Oryza sativa Os04g0530700, OSJNBa0074L08.23 protein

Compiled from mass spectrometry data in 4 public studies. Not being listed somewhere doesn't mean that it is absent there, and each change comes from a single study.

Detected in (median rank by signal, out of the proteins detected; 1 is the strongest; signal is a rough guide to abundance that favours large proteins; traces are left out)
  seedling; rank 2000 of 4200 (1 study)
  shoot (Oryza sativa with Rhizoctonia solani); rank 2100 of 4300 (1 study)
  shoot; rank 2300 of 4300 (1 study)
  leaf; rank 3500 of 7700 (2 studies, 2800 to 4200)

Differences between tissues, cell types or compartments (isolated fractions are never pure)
  Oryza sativa | seed vs leaf | 2.4× lower (n=3)